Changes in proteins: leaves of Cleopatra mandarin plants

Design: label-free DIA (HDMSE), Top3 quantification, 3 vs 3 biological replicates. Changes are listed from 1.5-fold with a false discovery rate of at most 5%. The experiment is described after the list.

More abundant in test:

| gene or accession | name | fold change | consistent replicates | q |
| --- | --- | --- | --- | --- |
| XP_006478285.1 | 22.0 kDa heat shock protein | 120-fold | 3/3 | 5e-06 |
| XP_015387776.1 | superoxide dismutase Fe, chloroplastic-like isoform X4 | 110-fold | 3/3 | 0.002 |
| XP_006488309.1 | 17.4 kda class i heat shock protein-like | 65-fold | 3/3 | 2e-05 |
| XP_006469964.1 | Small heat shock protein, chloroplastic | 54-fold | 3/3 | 5e-06 |
| XP_006493186.1 | Small heat shock protein, chloroplastic isoform x1 | 27-fold | 3/3 | 5e-06 |
| XP_006488427.1 | 17.3 kDa class I heat shock protein-like | 26-fold | 3/3 | 0.002 |
| XP_006473574.1 | thioredoxin H1 | 19-fold | 3/3 | 0.003 |
| XP_006474456.1 | 17.3 kda class ii heat shock protein-like | 17-fold | 3/3 | 2e-05 |
| XP_006486820.1 | pathogenesis-related protein 1-like | 17-fold | 3/3 | 0.03 |
| XP_006486883.1 | probable zinc metallopeptidase EGY3, chloroplastic | 17-fold | 3/3 | 0.002 |
| XP_006487793.1 | pathogenesis-related protein PR-4A | 14-fold | 3/3 | 0.007 |
| XP_006465333.1 | 26.5 kda heat shock protein, mitochondrial | 13-fold | 3/3 | 0.006 |
| XP_006488270.1 | 17.4 kDa class I heat shock protein-like | 13-fold | 3/3 | 0.007 |
| XP_006480586.1 | L-ascorbate peroxidase 2, cytosolic | 12-fold | 3/3 | 0.002 |
| XP_024952535.1 | Dna damage-repair/toleration protein drt102 | 12-fold | 3/3 | 0.0008 |
| XP_006488422.1 | 17.3 kda class i heat shock protein-like | 11-fold | 3/3 | 0.001 |
| XP_006490631.1 | Heat shock protein 83 | 10-fold | 3/3 | 0.0001 |
| XP_006480754.1 | Histone h2b.4 | 10-fold | 3/3 | 0.002 |
| XP_006480920.1 | class I heat shock protein-like | 8.6-fold | 3/3 | 0.0008 |
| NP_001275812.1 | ACC oxidase | 7.9-fold | 2/2 | 0.01 |
| XP_006469183.2 | 10 kDa chaperonin, mitochondrial | 6.9-fold | 3/3 | 0.02 |
| XP_006486450.1 | 18.1 kda class i heat shock protein-like | 6.2-fold | 3/3 | 0.0008 |
| XP_006469979.1 | Prohibitin-3, mitochondrial | 6-fold | 3/3 | 0.04 |
| XP_006469891.1 | Adp,atp carrier protein 3, mitochondrial | 5.9-fold | 3/3 | 0.0009 |
| XP_006491499.2 | Glucan endo-1,3-beta-glucosidase, basic isoform-like | 5.4-fold | 3/3 | 0.01 |
| XP_006485903.1 | Elongation factor 1-alpha | 5.1-fold | 3/3 | 0.002 |
| XP_006485192.1 | ferredoxin, root R-B1-like | 5-fold | 3/3 | 0.02 |
| XP_006477255.1 | Hsp70-hsp90 organizing protein 3-like | 4.5-fold | 3/3 | 0.0008 |
| XP_006493553.1 | thaumatin-like protein 1b | 4.2-fold | 3/3 | 0.03 |
| XP_006481080.1 | uncharacterized protein LOC102620461 | 4.2-fold | 3/3 | 0.008 |
| XP_006472508.1 | protein CutA, chloroplastic isoform X1 | 4.1-fold | 3/3 | 0.04 |
| XP_006477653.1 | Chaperone protein clpb1 | 4.1-fold | 3/3 | 0.001 |
| XP_006476504.1 | Heat shock protein 83-like | 4-fold | 3/3 | 0.03 |
| XP_006491500.3 | Glucan endo-1,3-beta-glucosidase, acidic-like | 3.9-fold | 3/3 | 0.003 |
| XP_006477979.1 | Probable glutathione s-transferase | 3.9-fold | 3/3 | 0.0008 |
| XP_006478052.1 | Elongation factor 2-like | 3.8-fold | 3/3 | 0.01 |
| XP_006481937.1 | Protein dj-1 homolog d isoform x2 | 3.5-fold | 3/3 | 0.008 |
| XP_006473752.1 | Dehydrin isoform x1 | 3.4-fold | 3/3 | 0.04 |
| XP_006487844.1 | Dnaj protein homolog anj1 | 3.2-fold | 3/3 | 0.006 |
| XP_006473576.1 | Cysteine proteinase cot44 isoform x2 | 3.2-fold | 3/3 | 0.006 |
| XP_006470414.1 | 5-methyltetrahydropteroyltriglutamate--homocysteine methyltransferase | 3.1-fold | 3/3 | 0.006 |
| XP_006470517.1 | 10 kDa chaperonin, mitochondrial-like | 3-fold | 3/3 | 0.007 |
| NP_001307000.1 | Polygalacturonase inhibitor precursor | 3-fold | 3/3 | 0.03 |
| XP_006479908.1 | Glutathione s-transferase f6 | 2.9-fold | 3/3 | 0.002 |
| XP_006477040.1 | ATP synthase subunit delta', mitochondrial | 2.8-fold | 3/3 | 0.009 |
| XP_006465326.1 | Methyl-cpg-binding domain-containing protein 11 | 2.8-fold | 3/3 | 0.04 |
| XP_006480546.1 | Glutathione s-transferase l3-like | 2.7-fold | 3/3 | 0.009 |
| XP_006474428.1 | eukaryotic initiation factor 4A-11 isoform X2 | 2.7-fold | 3/3 | 0.02 |
| XP_006485696.1 | uncharacterized protein LOC102623761 isoform X3 | 2.6-fold | 3/3 | 0.006 |
| XP_006474997.1 | Grpe protein homolog 2, mitochondrial isoform x3 | 2.6-fold | 3/3 | 0.01 |
| XP_006478015.1 | Probable glutathione s-transferase | 2.6-fold | 3/3 | 0.002 |
| XP_006490614.1 | protein SGT1 homolog B | 2.6-fold | 3/3 | 0.04 |
| XP_006489069.1 | translationally-controlled tumor protein homolog | 2.5-fold | 3/3 | 0.02 |
| XP_006493620.1 | Protein dj-1 homolog b-like | 2.5-fold | 3/3 | 0.004 |
| XP_006484274.1 | Heat shock protein 90-5, chloroplastic | 2.5-fold | 3/3 | 0.005 |
| XP_006492024.1 | ATP synthase subunit epsilon, mitochondrial | 2.5-fold | 3/3 | 0.02 |
| XP_006491337.1 | Cytochrome b5 | 2.5-fold | 3/3 | 0.008 |
| XP_006492150.1 | Chaperonin cpn60-2, mitochondrial | 2.4-fold | 3/3 | 0.006 |
| XP_006465381.1 | Monothiol glutaredoxin-s15, mitochondrial | 2.4-fold | 3/3 | 0.02 |
| XP_006489324.1 | Peroxiredoxin-2f, mitochondrial | 2.4-fold | 3/3 | 0.02 |
| XP_006492841.1 | Activator of 90 kda heat shock protein atpase homolog | 2.4-fold | 3/3 | 0.006 |
| XP_006482634.1 | Uncharacterized protein at5g39570 | 2.3-fold | 3/3 | 0.02 |
| XP_006480466.1 | Calreticulin-3-like isoform x1 | 2.3-fold | 3/3 | 0.02 |
| XP_006465645.1 | NADH dehydrogenase ubiquinone 1 alpha subcomplex subunit 2-like | 2.3-fold | 3/3 | 0.04 |
| XP_015381136.1 | Low quality protein, heat shock 70 kda protein | 2.3-fold | 3/3 | 0.009 |
| XP_006475658.1 | Peroxiredoxin-2 | 2.3-fold | 3/3 | 0.007 |
| XP_006493693.1 | uncharacterized protein LOC102610669 isoform X2 | 2.2-fold | 3/3 | 0.04 |
| NP_001275807.1 | Hap3-like protein | 2.2-fold | 3/3 | 0.02 |
| XP_006477857.1 | 21 kda seed protein-like | 2.2-fold | 3/3 | 0.02 |
| XP_006479149.1 | 5-methyltetrahydropteroyltriglutamate--homocysteine methyltransferase 1-like | 2.2-fold | 3/3 | 0.01 |
| XP_006471887.1 | Upf0603 protein at1g54780, chloroplastic isoform x1 | 2.2-fold | 3/3 | 0.02 |
| XP_024949378.1 | protein DJ-1 homolog B-like | 2.2-fold | 3/3 | 0.02 |
| XP_006485059.1 | Calnexin homolog | 2.2-fold | 3/3 | 0.04 |
| XP_006473673.1 | Endoplasmin homolog | 2.1-fold | 3/3 | 0.005 |
| XP_006478057.1 | protein BOBBER 1 | 2.1-fold | 3/3 | 0.04 |
| XP_006485203.1 | Protein strictosidine synthase-like 4-like | 2.1-fold | 3/3 | 0.05 |
| XP_006464381.1 | 10 kda chaperonin 2, chloroplastic | 2.1-fold | 3/3 | 0.03 |
| XP_006484235.1 | Probable udp-arabinopyranose mutase 2 | 2-fold | 3/3 | 0.02 |
| XP_006470502.1 | Cysteine proteinase inhibitor-like | 2-fold | 3/3 | 0.03 |
| XP_015387465.1 | Probable nucleoredoxin 1 isoform x2 | 2-fold | 3/3 | 0.02 |
| XP_006469561.1 | glycine-rich protein-like | 2-fold | 3/3 | 0.008 |
| XP_015381228.1 | Low quality protein, protein dj-1 homolog b-like | 2-fold | 3/3 | 0.01 |
| XP_006474448.1 | Aminopeptidase m1 | 2-fold | 3/3 | 0.02 |
| XP_006468711.1 | Universal stress protein a-like protein | 1.9-fold | 3/3 | 0.04 |
| XP_006477263.1 | Fam10 family protein at4g22670 | 1.9-fold | 3/3 | 0.02 |
| XP_006475811.1 | Nadh-cytochrome b5 reductase-like protein | 1.9-fold | 3/3 | 0.03 |
| NP_001276072.1 | Uncharacterized protein loc102629088 | 1.9-fold | 3/3 | 0.005 |
| XP_006482106.1 | Tho complex subunit 4d isoform x1 | 1.9-fold | 3/3 | 0.04 |
| XP_006492896.1 | Ankyrin repeat domain-containing protein 2b-like | 1.9-fold | 3/3 | 0.009 |
| XP_006484731.1 | Probable glutathione s-transferase | 1.9-fold | 3/3 | 0.02 |
| XP_006484457.1 | Ubiquitin receptor rad23d-like | 1.9-fold | 3/3 | 0.03 |
| XP_024958000.1 | 60S ribosomal protein L30 | 1.9-fold | 3/3 | 0.02 |
| XP_006465345.1 | Embryo-specific protein ats3b-like | 1.8-fold | 3/3 | 0.02 |
| XP_006469141.1 | Isoflavone reductase homolog pcber-like | 1.8-fold | 3/3 | 0.01 |
| XP_006477858.1 | 21 kda seed protein-like | 1.8-fold | 3/3 | 0.05 |
| XP_006489579.1 | Basic 7s globulin-like | 1.8-fold | 3/3 | 0.04 |
| XP_006488847.1 | Universal stress protein phos32 | 1.8-fold | 3/3 | 0.03 |
| XP_006492672.1 | Peroxidase 15 | 1.8-fold | 3/3 | 0.04 |
| XP_006465548.1 | Heat shock 70 kda protein 14 | 1.8-fold | 3/3 | 0.03 |
| XP_006489870.1 | S-formylglutathione hydrolase | 1.7-fold | 3/3 | 0.02 |
| NP_001275779.1 | Citrate synthase | 1.7-fold | 3/3 | 0.05 |
| XP_006465900.1 | Aldehyde dehydrogenase family 7 member b4 | 1.7-fold | 3/3 | 0.03 |
| XP_006472526.1 | Glutathione transferase gst 23-like | 1.7-fold | 3/3 | 0.04 |
| XP_024958521.1 | Bifunctional bis(5'-adenosyl)-triphosphatase/adenylylsulfatase fhit-like | 1.7-fold | 3/3 | 0.03 |
| XP_006490248.1 | Enolase-like isoform x2 | 1.7-fold | 3/3 | 0.02 |
| XP_006475296.1 | Histone h2a.6 | 1.7-fold | 3/3 | 0.04 |
| XP_006476999.1 | Adenylate kinase 4 | 1.6-fold | 3/3 | 0.04 |
| XP_006483898.1 | Ubiquitin-40s ribosomal protein s27a | 1.6-fold | 3/3 | 0.03 |
| XP_006474693.1 | 20 kda chaperonin, chloroplastic | 1.6-fold | 3/3 | 0.04 |
| XP_006483753.1 | Pyruvate dehydrogenase e1 component subunit alpha, mitochondrial | 1.6-fold | 3/3 | 0.04 |
| XP_006465805.1 | Proteasome subunit alpha type-5 | 1.6-fold | 3/3 | 0.03 |
| XP_006488950.1 | Rubisco large subunit-binding protein subunit beta, chloroplastic | 1.6-fold | 3/3 | 0.02 |
| PECS-1.1 | Pectinesterase 1 | 1.6-fold | 3/3 | 0.03 |
| XP_006486019.1 | Glutathione s-transferase dhar2-like | 1.5-fold | 3/3 | 0.03 |
| XP_024950163.1 | Uncharacterized protein loc112496878, partial | 1.5-fold | 3/3 | 0.04 |
| XP_006475782.1 | Gtp-binding nuclear protein ran1b | 1.5-fold | 3/3 | 0.04 |
| XP_006464229.1 | Annexin d2 | 1.5-fold | 3/3 | 0.03 |
| XP_006488046.1 | Rubisco large subunit-binding protein subunit alpha | 1.5-fold | 3/3 | 0.02 |

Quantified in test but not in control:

| id | name | replicates detected |
| --- | --- | --- |
| XP_006484020.1 | small heat shock protein, chloroplastic-like | 3/3 |
| XP_006474770.1 | ubiquitin-conjugating enzyme E2-17 kDa isoform X2 | 3/3 |
| XP_015386988.1 | uncharacterized protein LOC107177563 | 3/3 |
| XP_006493301.1 | actin-101 | 3/3 |
| XP_006470616.1 | chaperonin-like RbcX protein 2, chloroplastic | 3/3 |
| XP_024957411.1 | methylesterase 1-like | 3/3 |
| XP_024950002.1 | NADP-dependent alkenal double bond reductase P2-like | 3/3 |
| XP_024950009.1 | NADP-dependent alkenal double bond reductase P2-like | 3/3 |
| XP_006471012.1 | ferredoxin | 3/3 |
| XP_006492228.1 | probable carboxylesterase 13 | 3/3 |
| XP_006490290.1 | probable fructokinase-7 | 3/3 |
| XP_006487497.1 | probable aldo-keto reductase 2 | 3/3 |

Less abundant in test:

| gene or accession | protein name | fold change | consistent replicates | q |
| --- | --- | --- | --- | --- |
| XP_006490094.2 | 21 kDa protein | 15-fold | 3/3 | 0.02 |
| psbE | Cytochrome b559 subunit alpha | 11-fold | 3/3 | 0.003 |
| XP_006466405.1 | Probable xyloglucan endotransglucosylase/hydrolase protein 6 | 9.5-fold | 3/3 | 0.002 |
| XP_006492904.1 | Oxygen-dependent coproporphyrinogen-iii oxidase, chloroplastic isoform x2 | 8.4-fold | 3/3 | 0.0005 |
| XP_006491364.1 | granule-bound starch synthase 1, chloroplastic/amyloplastic | 8-fold | 3/3 | 0.001 |
| XP_006483510.1 | aspartyl protease family protein At5g10770-like | 7.6-fold | 2/2 | 0.01 |
| XP_006482850.1 | Uncharacterized protein loc102610407 | 6.2-fold | 3/3 | 0.02 |
| XP_006484538.1 | Serine carboxypeptidase-like 35 | 5.7-fold | 3/3 | 0.004 |
| XP_006469137.1 | probable O-methyltransferase 3 | 5.6-fold | 3/3 | 0.004 |
| XP_006474580.1 | Sucrose synthase | 5.6-fold | 3/3 | 0.009 |
| XP_006488930.1 | Tubulin alpha-1 chain | 5-fold | 3/3 | 0.02 |
| XP_006470214.1 | GDSL esterase/lipase At5g14450-like | 4.9-fold | 3/3 | 0.03 |
| XP_006487337.1 | probable cysteine protease RD19B | 4.9-fold | 3/3 | 0.0008 |
| XP_024958666.1 | S-adenosylmethionine synthase | 4.8-fold | 3/3 | 0.05 |
| XP_024953233.1 | uncharacterized protein LOC102611970 isoform X2 | 4.7-fold | 3/3 | 0.04 |
| XP_006485587.1 | Serine carboxypeptidase-like | 4.7-fold | 3/3 | 0.004 |
| XP_006466502.1 | Subtilisin-like protease sbt1.7 | 4.5-fold | 3/3 | 0.05 |
| XP_006487078.1 | Probable carboxylesterase 12 | 4.5-fold | 3/3 | 0.003 |
| XP_006480804.1 | Actin | 4.4-fold | 3/3 | 0.004 |
| XP_006466861.1 | Peroxidase 72 | 4.2-fold | 3/3 | 0.003 |
| XP_006473573.1 | Beta-galactosidase 5 isoform x2 | 4.1-fold | 3/3 | 0.003 |
| XP_006473782.1 | 1,4-alpha-glucan-branching enzyme 1, chloroplastic/amyloplastic-like isoform X5 | 4.1-fold | 3/3 | 0.004 |
| XP_006486126.1 | Hydroxyacylglutathione hydrolase cytoplasmic | 4.1-fold | 3/3 | 0.04 |
| XP_006473427.1 | 30s ribosomal protein s9, chloroplastic | 4.1-fold | 3/3 | 0.002 |
| XP_006464623.1 | probable pectinesterase/pectinesterase inhibitor 51 | 4-fold | 2/2 | 0.02 |
| XP_006494578.1 | Caffeic acid 3-o-methyltransferase-like | 3.9-fold | 3/3 | 0.005 |
| XP_006482055.1 | Tubulin beta-5 chain | 3.9-fold | 3/3 | 0.02 |
| XP_006480440.1 | Thioredoxin f-type, chloroplastic-like | 3.8-fold | 3/3 | 0.01 |
| XP_006470436.1 | L-ascorbate oxidase-like | 3.8-fold | 3/3 | 0.003 |
| XP_006480359.1 | 40s ribosomal protein s3a | 3.8-fold | 3/3 | 0.02 |
| XP_006485768.1 | Protein aspartic protease in guard cell 1 | 3.7-fold | 3/3 | 0.002 |
| XP_006475009.1 | glucan endo-1,3-beta-glucosidase 12 | 3.7-fold | 3/3 | 0.02 |
| XP_006483511.1 | Aspartyl protease family protein at5g10770 | 3.6-fold | 3/3 | 0.001 |
| XP_024957436.1 | glucose-1-phosphate adenylyltransferase large subunit 1-like isoform X2 | 3.6-fold | 3/3 | 0.02 |
| XP_006487431.1 | Probable amidase at4g34880 | 3.5-fold | 3/3 | 0.003 |
| XP_006467989.1 | Thiamine thiazole synthase 2, chloroplastic | 3.5-fold | 3/3 | 0.005 |
| XP_006475035.1 | Aspartic proteinase a1 | 3.5-fold | 3/3 | 0.003 |
| XP_006467672.1 | Gdsl esterase/lipase at5g45910 | 3.5-fold | 3/3 | 0.03 |
| XP_006489328.1 | Glucose-1-phosphate adenylyltransferase large subunit 3, chloroplastic/amyloplastic | 3.4-fold | 3/3 | 0.01 |
| NP_001306992.1 | Protein trichome birefringence-like 38 precursor | 3.4-fold | 3/3 | 0.01 |
| XP_006474400.1 | bifunctional purple acid phosphatase 26 | 3.3-fold | 3/3 | 0.008 |
| XP_006492439.1 | Pectin acetylesterase 6-like | 3.3-fold | 3/3 | 0.008 |
| XP_006487370.1 | Probable beta-d-xylosidase 5 | 3.2-fold | 3/3 | 0.004 |
| XP_006492082.1 | Uncharacterized protein loc102621535 | 3.2-fold | 3/3 | 0.02 |
| XP_024950001.1 | 2-alkenal reductase (NADP(+)-dependent)-like | 3.2-fold | 3/3 | 0.006 |
| XP_006490393.1 | tubulin beta-1 chain | 3-fold | 3/3 | 0.03 |
| XP_006480336.1 | Pectin acetylesterase 10-like | 3-fold | 3/3 | 0.02 |
| XP_006473758.1 | Atp-dependent zinc metalloprotease ftsh, chloroplastic | 3-fold | 3/3 | 0.007 |
| P49043 | Vacuolar-processing enzyme | 3-fold | 3/3 | 0.005 |
| XP_006466136.1 | 3-oxoacyl-acyl-carrier-protein synthase II, chloroplastic-like | 2.9-fold | 3/3 | 0.04 |
| XP_006471636.1 | Pectin acetylesterase 8 | 2.9-fold | 3/3 | 0.01 |
| XP_006467415.1 | L-ascorbate oxidase homolog | 2.8-fold | 3/3 | 0.04 |
| XP_006486178.1 | Superoxide dismutase mn, mitochondrial | 2.8-fold | 3/3 | 0.006 |
| XP_006484802.1 | Probable glucan endo-1,3-beta-glucosidase a6 | 2.8-fold | 3/3 | 0.02 |
| XP_006486988.1 | Uncharacterized protein loc102627881 | 2.7-fold | 3/3 | 0.009 |
| XP_006474966.1 | Glycerophosphodiester phosphodiesterase gdpdl3 | 2.7-fold | 3/3 | 0.003 |
| XP_006476776.1 | 1-deoxy-D-xylulose 5-phosphate reductoisomerase, chloroplastic | 2.7-fold | 3/3 | 0.005 |
| XP_006464717.1 | Protochlorophyllide reductase, chloroplastic | 2.7-fold | 3/3 | 0.01 |
| XP_015387153.1 | Leucine-rich repeat protein 1-like | 2.7-fold | 3/3 | 0.03 |
| XP_015382738.1 | probable O-methyltransferase 3 | 2.6-fold | 3/3 | 0.009 |
| XP_006481986.1 | Magnesium-protoporphyrin ix monomethyl ester oxidative cyclase, chloroplastic | 2.6-fold | 3/3 | 0.02 |
| XP_006474559.1 | Pectinesterase | 2.5-fold | 3/3 | 0.02 |
| XP_006473584.1 | Cysteine proteinase 15a-like | 2.5-fold | 3/3 | 0.006 |
| XP_006464208.1 | Glucan 1,3-beta-glucosidase a-like | 2.5-fold | 3/3 | 0.02 |
| XP_006468980.1 | Atp-dependent zinc metalloprotease ftsh 2, chloroplastic isoform x1 | 2.4-fold | 3/3 | 0.005 |
| XP_024952331.1 | Low quality protein, uncharacterized protein loc102608211 | 2.4-fold | 3/3 | 0.02 |
| XP_015385397.1 | Pgr5-like protein 1a, chloroplastic isoform x1 | 2.4-fold | 3/3 | 0.02 |
| XP_006489296.1 | Basic 7s globulin-like | 2.4-fold | 3/3 | 0.03 |
| XP_006485647.1 | Adenosine kinase 2 | 2.3-fold | 3/3 | 0.05 |
| XP_006472233.1 | Uncharacterized protein loc102631030 | 2.3-fold | 3/3 | 0.02 |
| XP_006470731.1 | Serine--glyoxylate aminotransferase | 2.3-fold | 3/3 | 0.03 |
| XP_006479363.1 | Protein tic 62, chloroplastic-like isoform x1 | 2.3-fold | 3/3 | 0.02 |
| XP_015385701.1 | alpha-galactosidase-like isoform X2 | 2.3-fold | 2/2 | 0.03 |
| XP_006483938.1 | Glutamate--glyoxylate aminotransferase 2 | 2.2-fold | 3/3 | 0.02 |
| XP_006465718.1 | Gdsl esterase/lipase apg-like | 2.2-fold | 3/3 | 0.02 |
| XP_006476497.1 | 2-c-methyl-d-erythritol 2,4-cyclodiphosphate synthase, chloroplastic | 2.2-fold | 3/3 | 0.04 |
| XP_006467448.1 | peroxisomal (S)-2-hydroxy-acid oxidase-like isoform X1 | 2.2-fold | 3/3 | 0.02 |
| XP_006488039.1 | Cell division cycle protein 48 homolog | 2.2-fold | 3/3 | 0.03 |
| psbC | Photosystem II CP43 reaction center protein | 2.1-fold | 3/3 | 0.03 |
| XP_006479048.1 | Apyrase 2 | 2.1-fold | 3/3 | 0.02 |
| XP_006494826.1 | D-3-phosphoglycerate dehydrogenase 2, chloroplastic-like | 2.1-fold | 3/3 | 0.02 |
| XP_006469451.1 | Fasciclin-like arabinogalactan protein 2 | 2.1-fold | 3/3 | 0.02 |
| XP_006488972.1 | Ketol-acid reductoisomerase, chloroplastic | 2.1-fold | 3/3 | 0.02 |
| XP_006475350.1 | Leucine-rich repeat extensin-like protein 4 | 2.1-fold | 3/3 | 0.04 |
| XP_006471747.1 | Bifunctional l-3-cyanoalanine synthase/cysteine synthase d2 isoform x2 | 2-fold | 3/3 | 0.05 |
| XP_006479203.1 | Chloroplast envelope quinone oxidoreductase homolog | 2-fold | 3/3 | 0.02 |
| XP_006471673.1 | Gdp-mannose 3,5-epimerase 1 | 2-fold | 3/3 | 0.02 |
| XP_006480355.1 | aspartic proteinase-like | 2-fold | 3/3 | 0.03 |
| XP_006474715.1 | Protein strictosidine synthase-like 4-like | 2-fold | 3/3 | 0.03 |
| XP_024953268.1 | eukaryotic initiation factor 4A-2 isoform X1 | 2-fold | 3/3 | 0.05 |
| XP_006478435.1 | Probable lrr receptor-like serine/threonine-protein kinase at4g36180 | 2-fold | 3/3 | 0.01 |
| rps16 | Small ribosomal subunit protein bS16c | 2-fold | 3/3 | 0.04 |
| XP_006484686.1 | protein CDI | 1.9-fold | 3/3 | 0.02 |
| XP_006475531.1 | 12-oxophytodienoate reductase 3 | 1.9-fold | 3/3 | 0.02 |
| XP_006491370.1 | 28 kda ribonucleoprotein, chloroplastic | 1.9-fold | 3/3 | 0.04 |
| XP_006477999.1 | Photosystem ii 10 kda polypeptide, chloroplastic | 1.9-fold | 3/3 | 0.05 |
| NP_001275854.1 | Glucose-1-phosphate adenylyltransferase small subunit 2, chloroplastic-like | 1.9-fold | 3/3 | 0.02 |
| psbA | Photosystem II protein D1 | 1.9-fold | 3/3 | 0.02 |
| XP_006469689.1 | 50s ribosomal protein l6, chloroplastic | 1.9-fold | 3/3 | 0.04 |
| XP_006471703.1 | perakine reductase-like | 1.9-fold | 3/3 | 0.03 |
| THI1 | Thiamine thiazole synthase, chloroplastic | 1.9-fold | 3/3 | 0.01 |
| XP_024955155.1 | Protein hothead-like isoform x5 | 1.9-fold | 3/3 | 0.03 |
| XP_006493166.1 | probable 6-phosphogluconolactonase 4, chloroplastic | 1.8-fold | 3/3 | 0.04 |
| XP_006493207.1 | Non-functional nadph-dependent codeinone reductase 2-like | 1.8-fold | 3/3 | 0.03 |
| XP_006467433.1 | Atp synthase gamma chain, chloroplastic | 1.8-fold | 3/3 | 0.03 |
| XP_006491191.1 | uncharacterized protein LOC102623123 | 1.8-fold | 3/3 | 0.04 |
| XP_006468892.1 | Probable alpha-mannosidase at5g13980 isoform x2 | 1.8-fold | 3/3 | 0.04 |
| XP_006484530.1 | Porphobilinogen deaminase, chloroplastic | 1.8-fold | 3/3 | 0.04 |
| XP_006466354.1 | 40s ribosomal protein s3-3 | 1.8-fold | 3/3 | 0.04 |
| XP_006478246.1 | Uncharacterized protein loc102619889 isoform x1 | 1.8-fold | 3/3 | 0.04 |
| XP_006473233.1 | Atp synthase subunit delta, chloroplastic | 1.8-fold | 3/3 | 0.01 |
| XP_006465262.1 | shikimate O-hydroxycinnamoyltransferase-like | 1.8-fold | 3/3 | 0.03 |
| XP_006478298.1 | Chlorophyll a-b binding protein cp26, chloroplastic | 1.7-fold | 3/3 | 0.03 |
| XP_006473275.1 | Cysteine proteinase rd21a | 1.7-fold | 3/3 | 0.02 |
| XP_006475148.1 | uncharacterized protein LOC102609098 | 1.7-fold | 3/3 | 0.05 |
| XP_006491501.2 | glucan endo-1,3-beta-glucosidase-like | 1.7-fold | 3/3 | 0.05 |
| XP_006472557.1 | Thylakoid lumenal 29 kda protein, chloroplastic isoform x1 | 1.7-fold | 3/3 | 0.03 |
| XP_006492570.1 | Stromal 70 kda heat shock-related protein, chloroplastic | 1.7-fold | 3/3 | 0.03 |
| XP_006473536.1 | 50s ribosomal protein l31, chloroplastic | 1.7-fold | 3/3 | 0.02 |
| XP_006486064.1 | 40s ribosomal protein s15a-1 | 1.6-fold | 3/3 | 0.02 |
| XP_006491647.1 | Rhodanese-like domain-containing protein 14, chloroplastic isoform x1 | 1.6-fold | 3/3 | 0.04 |
| XP_006480324.1 | Rhicadhesin receptor | 1.6-fold | 3/3 | 0.04 |
| XP_006474557.1 | Probable pectinesterase/pectinesterase inhibitor 12 | 1.6-fold | 3/3 | 0.04 |
| XP_006491433.1 | Cathepsin b-like protease 2 isoform x1 | 1.6-fold | 3/3 | 0.03 |
| XP_006473831.1 | Glyceraldehyde-3-phosphate dehydrogenase gapb, chloroplastic | 1.6-fold | 3/3 | 0.03 |
| XP_006479409.1 | Alcohol dehydrogenase class-3 | 1.6-fold | 3/3 | 0.04 |
| atpA | ATP synthase subunit alpha, chloroplastic | 1.6-fold | 3/3 | 0.04 |
| XP_015389903.1 | Low quality protein, caffeic acid 3-o-methyltransferase 2 | 1.5-fold | 3/3 | 0.02 |
| XP_006481267.1 | 2,3-bisphosphoglycerate-independent phosphoglycerate mutase | 1.5-fold | 3/3 | 0.04 |
| XP_006477967.1 | (s)-2-hydroxy-acid oxidase glo1 | 1.5-fold | 3/3 | 0.02 |
| XP_006482555.1 | Aldose 1-epimerase-like | 1.5-fold | 3/3 | 0.04 |
| XP_006489690.2 | Plastid-lipid-associated protein 6, chloroplastic | 1.5-fold | 3/3 | 0.05 |
| petB | Cytochrome b6 | 1.5-fold | 3/3 | 0.04 |

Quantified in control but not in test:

| gene or accession | protein | replicates detected |
| --- | --- | --- |
| XP_006488268.1 | histone H2B.3 | 3/3 |
| XP_006482576.1 | tubulin alpha-2 chain isoform X1 | 3/3 |
| XP_006466815.1 | putative glucose-6-phosphate 1-epimerase | 3/3 |
| XP_024955499.1 | ubiquitin-conjugating enzyme E2 28 isoform X3 | 3/3 |
| XP_006495438.3 | cysteine proteinase inhibitor 6-like, partial | 3/3 |
| XP_006488439.1 | tubulin beta-2 chain | 3/3 |
| XP_006469590.1 | GDSL esterase/lipase At2g04570-like | 3/3 |
| XP_006485775.1 | serine/threonine-protein phosphatase 2A 65 kDa regulatory subunit A beta isoform-like | 3/3 |
| XP_006474427.1 | eukaryotic initiation factor 4A-15-like | 3/3 |
| XP_024952206.1 | tetraketide alpha-pyrone reductase 1-like isoform X3 | 3/3 |
| XP_006468946.1 | probable xyloglucan endotransglucosylase/hydrolase protein 5 | 3/3 |
| XP_006492188.1 | cytochrome P450 77A3-like | 3/3 |
| XP_006488483.1 | uncharacterized protein LOC102611033 | 3/3 |
| XP_006471283.1 | 3-oxo-Delta(4,5)-steroid 5-beta-reductase-like isoform X2 | 3/3 |
| XP_024952735.1 | probable aldo-keto reductase 1 isoform X2 | 3/3 |
| XP_006469729.1 | cysteine-rich repeat secretory protein 38 | 3/3 |
| XP_006484069.1 | proteasome subunit beta type-5-B-like isoform X1 | 3/3 |
| XP_006479993.1 | 60S ribosomal protein L18-2 | 3/3 |
| XP_006487422.1 | peptidyl-prolyl cis-trans isomerase 1 | 3/3 |
| XP_006486063.1 | ras-related protein RABE1a-like | 3/3 |
| XP_006474154.1 | probable xyloglucan endotransglucosylase/hydrolase protein 23 | 3/3 |
| XP_006468676.1 | alpha-galactosidase 1-like | 3/3 |
| XP_006475360.1 | ATP-dependent 6-phosphofructokinase 3-like | 3/3 |
| XP_006466549.1 | ADP-ribosylation factor 1 | 3/3 |
| XP_006465713.1 | mitochondrial-processing peptidase subunit alpha | 3/3 |
| XP_006485043.1 | superoxide dismutase Fe, chloroplastic-like isoform X2 | 3/3 |
| XP_006485968.1 | glutathione S-transferase L3 | 3/3 |

What differed: water stress plus heat stress vs untreated control. Cleopatra mandarin plants (Citrus reshni) were held at 40 °C for five days, and on the last day their pot substrate was replaced with dry perlite for 24 hours to impose water stress. Leaves were compared with those of unstressed plants. This rootstock is drought-tolerant but heat-sensitive.

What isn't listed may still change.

Small heat shock proteins and a chloroplast Fe superoxide dismutase show the largest increases. Pathogenesis-related proteins also rise, including PR-1, PR-4, a thaumatin-like protein and a basic β-1,3-glucanase, as does ACC oxidase, which catalyses the last step of ethylene synthesis. Decreases include cytochrome b559 alpha of photosystem II, several tubulins and actin, and starch and sucrose enzymes.